**slc25a22a, Mitochondrial glutamate carrier 1 in Danio rerio [F8W494]**

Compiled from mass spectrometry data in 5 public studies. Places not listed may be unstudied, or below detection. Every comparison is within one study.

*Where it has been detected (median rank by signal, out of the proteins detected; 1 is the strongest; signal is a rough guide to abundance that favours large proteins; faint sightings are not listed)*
- telencephalon  rank 340 of 700 (1 study)
- larva  rank 1000 of 6000 (1 study)
- sperm  rank 1700 of 4700 (1 study)
- liver  rank 2300 of 5200 (1 study)
- PAC2 cells  rank 4400 of 6400 (1 study)